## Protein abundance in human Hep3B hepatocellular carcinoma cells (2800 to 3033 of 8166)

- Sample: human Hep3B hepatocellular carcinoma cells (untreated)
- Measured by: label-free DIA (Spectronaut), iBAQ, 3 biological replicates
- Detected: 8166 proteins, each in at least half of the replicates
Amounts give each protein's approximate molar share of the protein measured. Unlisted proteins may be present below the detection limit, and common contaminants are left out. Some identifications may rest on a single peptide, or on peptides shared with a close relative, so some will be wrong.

LRRC1 (Leucine-rich repeat-containing protein 1): 20 ppm; NT5C (5'(3')-deoxyribonucleotidase, cytosolic type): 20 ppm; SNTB2 (Beta-2-syntrophin): 20 ppm; MCCC1 (Methylcrotonoyl-CoA carboxylase subunit alpha, mitochondrial): 20 ppm; FNBP1L (Formin-binding protein 1-like): 20 ppm; IFI30 (Gamma-interferon-inducible lysosomal thiol reductase): 20 ppm; M6PR (Cation-dependent mannose-6-phosphate receptor): 20 ppm; SFT2D3 (Vesicle transport protein SFT2C): 20 ppm; NUMA1 (Nuclear mitotic apparatus protein 1): 20 ppm; SNX18 (Sorting nexin-18): 20 ppm; GEMIN6 (Gem-associated protein 6): 20 ppm; NAA25 (N-alpha-acetyltransferase 25, NatB auxiliary subunit): 20 ppm.
APOOL (MICOS complex subunit MIC27): 20 ppm; CCDC9 (Coiled-coil domain-containing protein 9): 20 ppm; PALLD (Palladin): 20 ppm; RBBP5 (Retinoblastoma-binding protein 5): 20 ppm; MRPL20 (Large ribosomal subunit protein bL20m): 20 ppm; RPUSD3 (Mitochondrial mRNA pseudouridine synthase RPUSD3): 20 ppm; VAMP2 (Vesicle-associated membrane protein 2): 20 ppm; TMEM230 (Transmembrane protein 230): 20 ppm; SRRM1 (Serine/arginine repetitive matrix protein 1): 20 ppm; CEBPA (CCAAT/enhancer-binding protein alpha): 20 ppm; PIH1D1 (PIH1 domain-containing protein 1): 20 ppm; TRMT2A (tRNA (uracil-5-)-methyltransferase homolog A): 20 ppm.
MTHFD2 (Bifunctional methylenetetrahydrofolate dehydrogenase/cyclohydrolase, mitochondrial): 20 ppm; POLD1 (DNA polymerase delta catalytic subunit): 20 ppm; EIF2B3 (Translation initiation factor eIF2B subunit gamma): 20 ppm; TMUB1 (Transmembrane and ubiquitin-like domain-containing protein 1): 20 ppm; CPSF4 (Cleavage and polyadenylation specificity factor subunit 4): 20 ppm; NELFCD (Negative elongation factor C/D): 20 ppm; MOB2 (MOB kinase activator 2): 20 ppm; GLCCI1 (Glucocorticoid-induced transcript 1 protein): 20 ppm; TMEM223 (Transmembrane protein 223): 20 ppm; BAZ1B (Tyrosine-protein kinase BAZ1B): 20 ppm; HEATR3 (HEAT repeat-containing protein 3): 20 ppm; NCBP3 (Nuclear cap-binding protein subunit 3): 20 ppm.
POP7 (Ribonuclease P protein subunit p20): 20 ppm; MMP14 (Matrix metalloproteinase-14): 20 ppm; YME1L1 (ATP-dependent zinc metalloprotease YME1L1): 20 ppm; NCALD (Neurocalcin-delta): 20 ppm; ZC3HC1 (Zinc finger C3HC-type protein 1): 20 ppm; GTF2B (Transcription initiation factor IIB): 20 ppm; SLC39A7 (Zinc transporter SLC39A7): 20 ppm; RPF2 (Ribosome production factor 2 homolog): 20 ppm; PROM1 (Prominin-1): 20 ppm; RUFY1 (RUN and FYVE domain-containing protein 1): 20 ppm; NRDC (Nardilysin): 19 ppm; SCD (Stearoyl-CoA desaturase): 19 ppm.
NDRG2 (Protein NDRG2): 19 ppm; PAPOLA (Poly(A) polymerase alpha): 19 ppm; PPP2R1B (Serine/threonine-protein phosphatase 2A 65 kDa regulatory subunit A beta isoform): 19 ppm; OSBPL3 (Oxysterol-binding protein-related protein 3): 19 ppm; MBNL3 (Muscleblind-like protein 3): 19 ppm; NIT1 (Deaminated glutathione amidase): 19 ppm; RPP25L (Ribonuclease P protein subunit p25-like protein): 19 ppm; RCC1L (RCC1-like G exchanging factor-like protein): 19 ppm; SPOUT1 (28S rRNA (uridine-N(3))-methyltransferase): 19 ppm; PCYT1A (Choline-phosphate cytidylyltransferase A): 19 ppm; FDFT1 (Squalene synthase): 19 ppm; RBM15 (RNA-binding protein 15): 19 ppm.
INPP1 (Inositol polyphosphate 1-phosphatase): 19 ppm; TMEM263 (Transmembrane protein 263): 19 ppm; ABT1 (Activator of basal transcription 1): 19 ppm; RBM26 (RNA-binding protein 26): 19 ppm; PPP2R5C (Serine/threonine-protein phosphatase 2A 56 kDa regulatory subunit gamma isoform): 19 ppm; METAP1 (Methionine aminopeptidase 1): 19 ppm; SEPTIN8 (Septin-8): 19 ppm; HNMT (Histamine N-methyltransferase): 19 ppm; EHHADH (Peroxisomal bifunctional enzyme): 19 ppm; SRPK1 (SRSF protein kinase 1): 19 ppm; TMEM30A (Cell cycle control protein 50A): 19 ppm; CLASP1 (CLIP-associating protein 1): 19 ppm.
RAD18 (E3 ubiquitin-protein ligase RAD18): 19 ppm; NUMB (Protein numb homolog): 19 ppm; GOLPH3L (Golgi phosphoprotein 3-like): 19 ppm; CLPB (Mitochondrial disaggregase): 19 ppm; DDX41 (Probable ATP-dependent RNA helicase DDX41): 19 ppm; CDH1 (Cadherin-1): 19 ppm; DRG2 (Developmentally-regulated GTP-binding protein 2): 19 ppm; NACAD (NAC-alpha domain-containing protein 1): 19 ppm; DCAF7 (DDB1- and CUL4-associated factor 7): 19 ppm; SYMPK (Symplekin): 19 ppm; FNTA (Protein farnesyltransferase/geranylgeranyltransferase type-1 subunit alpha): 19 ppm; DDX52 (Probable ATP-dependent RNA helicase DDX52): 19 ppm.
MRPS35 (Small ribosomal subunit protein mS35): 19 ppm; GLIPR2 (Golgi-associated plant pathogenesis-related protein 1): 19 ppm; AMPD2 (AMP deaminase 2): 19 ppm; RPS6KB2 (Ribosomal protein S6 kinase beta-2): 19 ppm; TRMT1 (tRNA (guanine(26)-N(2))-dimethyltransferase): 19 ppm; GGA2 (ADP-ribosylation factor-binding protein GGA2): 19 ppm; DCAF16 (DDB1- and CUL4-associated factor 16): 19 ppm; PLBD2 (Putative phospholipase B-like 2): 19 ppm; MMTAG2 (Multiple myeloma tumor-associated protein 2): 19 ppm; TRMT6 (tRNA (adenine(58)-N(1))-methyltransferase non-catalytic subunit TRM6): 19 ppm; UPF3B (Regulator of nonsense transcripts 3B): 19 ppm; ALG2 (Alpha-1,3/1,6-mannosyltransferase ALG2): 19 ppm.
LSM14B (Protein LSM14 homolog B): 19 ppm; PCID2 (PCI domain-containing protein 2): 19 ppm; SENP3 (Sentrin-specific protease 3): 19 ppm; STAMBP (STAM-binding protein): 19 ppm; TBL3 (Transducin beta-like protein 3): 19 ppm; PIGS (GPI-anchor transamidase component PIGS): 19 ppm; DHPS (Deoxyhypusine synthase): 19 ppm; FKBP14 (Peptidyl-prolyl cis-trans isomerase FKBP14): 19 ppm; SH3BP4 (SH3 domain-binding protein 4): 19 ppm; CRNKL1 (Crooked neck-like protein 1): 19 ppm; NUDT2 (Bis(5'-nucleosyl)-tetraphosphatase [asymmetrical]): 19 ppm; RAB9A (Ras-related protein Rab-9A): 19 ppm.
CDK9 (Cyclin-dependent kinase 9): 19 ppm; RWDD4 (RWD domain-containing protein 4): 19 ppm; FN1 (Fibronectin): 19 ppm; CASP6 (Caspase-6): 19 ppm; HDHD5 (Haloacid dehalogenase-like hydrolase domain-containing 5): 19 ppm; PIGT (GPI-anchor transamidase component PIGT): 19 ppm; NAA20 (N-alpha-acetyltransferase 20): 19 ppm; POLR1E (DNA-directed RNA polymerase I subunit RPA49): 19 ppm; ECSIT (Evolutionarily conserved signaling intermediate in Toll pathway, mitochondrial): 19 ppm; XPO7 (Exportin-7): 19 ppm; EPHA2 (Ephrin type-A receptor 2): 19 ppm; ECHDC3 (Enoyl-CoA hydratase domain-containing protein 3, mitochondrial): 19 ppm.
CUL4B (Cullin-4B): 19 ppm; TAB1 (TGF-beta-activated kinase 1 and MAP3K7-binding protein 1): 19 ppm; CA2 (Carbonic anhydrase 2): 18 ppm; SH2D4A (SH2 domain-containing protein 4A): 18 ppm; COPS7B (COP9 signalosome complex subunit 7b): 18 ppm; AJUBA (LIM domain-containing protein ajuba): 18 ppm; MPHOSPH10 (U3 small nucleolar ribonucleoprotein protein MPP10): 18 ppm; CUSTOS (Protein CUSTOS): 18 ppm; PPIG (Peptidyl-prolyl cis-trans isomerase G): 18 ppm; HACL1 (2-hydroxyacyl-CoA lyase 1): 18 ppm; NMD3 (60S ribosomal export protein NMD3): 18 ppm; MRPL2 (Large ribosomal subunit protein uL2m): 18 ppm.
PARVB (Beta-parvin): 18 ppm; TPM2 (Tropomyosin beta chain): 18 ppm; BLOC1S1 (Biogenesis of lysosome-related organelles complex 1 subunit 1): 18 ppm; RNF126 (E3 ubiquitin-protein ligase RNF126): 18 ppm; EIF2AK2 (Interferon-induced, double-stranded RNA-activated protein kinase): 18 ppm; CSTF2T (Cleavage stimulation factor subunit 2 tau variant): 18 ppm; PRKCI (Protein kinase C iota type): 18 ppm; IBA57 (Iron-sulfur cluster assembly factor IBA57, mitochondrial): 18 ppm; OTULIN (Ubiquitin thioesterase otulin): 18 ppm; PTPN12 (Tyrosine-protein phosphatase non-receptor type 12): 18 ppm; SH3GLB2 (Endophilin-B2): 18 ppm; PATL1 (Protein PAT1 homolog 1): 18 ppm.
MPZL2 (Myelin protein zero-like protein 2): 18 ppm; OARD1 (ADP-ribose glycohydrolase OARD1): 18 ppm; ADH6 (Alcohol dehydrogenase 6): 18 ppm; COMMD3 (COMM domain-containing protein 3): 18 ppm; STX5 (Syntaxin-5): 18 ppm; EIF4E2 (Eukaryotic translation initiation factor 4E type 2): 18 ppm; ABI2 (Abl interactor 2): 18 ppm; LMAN2L (VIP36-like protein): 18 ppm; RABGGTA (Geranylgeranyl transferase type-2 subunit alpha): 18 ppm; AP3D1 (AP-3 complex subunit delta-1): 18 ppm; PUM3 (Pumilio homolog 3): 18 ppm; CYRIA (CYFIP-related Rac1 interactor A): 18 ppm.
CST3 (Cystatin-C): 18 ppm; NDUFB8 (NADH dehydrogenase [ubiquinone] 1 beta subcomplex subunit 8, mitochondrial): 18 ppm; UTP3 (Something about silencing protein 10): 18 ppm; MRPL33 (Large ribosomal subunit protein bL33m): 18 ppm; SYNJ2 (Synaptojanin-2): 18 ppm; AKAP8 (A-kinase anchor protein 8): 18 ppm; BRPF3 (Bromodomain and PHD finger-containing protein 3): 18 ppm; TCEA2 (Transcription elongation factor A protein 2): 18 ppm; GK (Glycerol kinase): 18 ppm; ITGA2 (Integrin alpha-2): 18 ppm; DSG2 (Desmoglein-2): 18 ppm; ROCK2 (Rho-associated protein kinase 2): 18 ppm.
REEP6 (Receptor expression-enhancing protein 6): 18 ppm; YLPM1 (YLP motif-containing protein 1): 18 ppm; GTPBP1 (GTP-binding protein 1): 18 ppm; PRMT3 (Protein arginine N-methyltransferase 3): 18 ppm; TMEM70 (Transmembrane protein 70, mitochondrial): 18 ppm; PRCC (Proline-rich protein PRCC): 18 ppm; SLTM (SAFB-like transcription modulator): 18 ppm; TATDN1 (Deoxyribonuclease TATDN1): 18 ppm; AK5 (Adenylate kinase isoenzyme 5): 18 ppm; NUDT16L1 (Tudor-interacting repair regulator protein): 18 ppm; TSEN15 (tRNA-splicing endonuclease subunit Sen15): 18 ppm; PPFIA1 (Liprin-alpha-1): 18 ppm.
METTL14 (N(6)-adenosine-methyltransferase non-catalytic subunit METTL14): 18 ppm; ATP6V1D (V-type proton ATPase subunit D): 18 ppm; TRIP12 (E3 ubiquitin-protein ligase TRIP12): 18 ppm; ENTPD5 (Nucleoside diphosphate phosphatase ENTPD5): 18 ppm; SCARB1 (Scavenger receptor class B member 1): 18 ppm; TMT1A (Thiol S-methyltransferase TMT1A): 18 ppm; ERAP1 (Endoplasmic reticulum aminopeptidase 1): 18 ppm; FADS1 (Acyl-CoA (8-3)-desaturase): 18 ppm; POP4 (Ribonuclease P protein subunit p29): 18 ppm; LEMD3 (Inner nuclear membrane protein Man1): 18 ppm; HAX1 (HCLS1-associated protein X-1): 18 ppm; TXN2 (Thioredoxin, mitochondrial): 18 ppm.
CHD1L (Chromodomain-helicase-DNA-binding protein 1-like): 18 ppm; SUN2 (SUN domain-containing protein 2): 18 ppm; SIRT5 (NAD-dependent protein deacylase sirtuin-5, mitochondrial): 18 ppm; SIGMAR1 (Sigma non-opioid intracellular receptor 1): 18 ppm; AQR (RNA helicase aquarius): 18 ppm; GNA13 (Guanine nucleotide-binding protein subunit alpha-13): 18 ppm; MT-ND4 (NADH-ubiquinone oxidoreductase chain 4): 18 ppm; TSPAN31 (Tetraspanin-31): 18 ppm; SRA1 (Steroid receptor RNA activator 1): 17 ppm; C19orf53 (Leydig cell tumor 10 kDa protein homolog): 17 ppm; ANKFY1 (Rabankyrin-5): 17 ppm; TUBB3 (Tubulin beta-3 chain): 17 ppm.
FIS1 (Mitochondrial fission 1 protein): 17 ppm; MPI (Mannose-6-phosphate isomerase): 17 ppm; GAS2 (Growth arrest-specific protein 2): 17 ppm; POLR1G (DNA-directed RNA polymerase I subunit RPA34): 17 ppm; RPAP3 (RNA polymerase II-associated protein 3): 17 ppm; DLGAP5 (Disks large-associated protein 5): 17 ppm; POGLUT3 (Protein O-glucosyltransferase 3): 17 ppm; WDFY1 (WD repeat and FYVE domain-containing protein 1): 17 ppm; ACYP2 (Acylphosphatase-2): 17 ppm; MCU (Calcium uniporter protein, mitochondrial): 17 ppm; NEK7 (Serine/threonine-protein kinase Nek7): 17 ppm; PARVA (Alpha-parvin): 17 ppm.
YOD1 (Ubiquitin thioesterase OTU1): 17 ppm; NUP205 (Nuclear pore complex protein Nup205): 17 ppm; TAF9 (Transcription initiation factor TFIID subunit 9): 17 ppm; TMEM160 (Transmembrane protein 160): 17 ppm; NUP160 (Nuclear pore complex protein Nup160): 17 ppm; EXOC4 (Exocyst complex component 4): 17 ppm; GGH (Gamma-glutamyl hydrolase): 17 ppm; NLE1 (Notchless protein homolog 1): 17 ppm; PUS1 (Pseudouridylate synthase 1 homolog): 17 ppm; UBE2Q1 (Ubiquitin-conjugating enzyme E2 Q1): 17 ppm; RPS6KA5 (Ribosomal protein S6 kinase alpha-5): 17 ppm; TFIP11 (Tuftelin-interacting protein 11): 17 ppm.
MLF2 (Myeloid leukemia factor 2): 17 ppm; KIF2C (Kinesin-like protein KIF2C): 17 ppm; ZNF830 (Zinc finger protein 830): 17 ppm; RSRC2 (Arginine/serine-rich coiled-coil protein 2): 17 ppm; HECTD1 (E3 ubiquitin-protein ligase HECTD1): 17 ppm; PYCR3 (Pyrroline-5-carboxylate reductase 3): 17 ppm.